PF3D7_1330000.1, PITH domain-containing protein, putative, Plasmodium falciparum

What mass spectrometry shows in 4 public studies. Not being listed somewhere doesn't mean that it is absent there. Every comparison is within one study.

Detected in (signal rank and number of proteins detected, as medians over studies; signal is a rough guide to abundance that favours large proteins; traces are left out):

- stage V gametocytes	#290 of 2300 (1 study)
- cultured cells	#1900 of 3800 (2 studies, 1500 to 2300)
- asexual blood stage (Plasmodium falciparum with Homo sapiens)	#2500 of 5900 (1 study)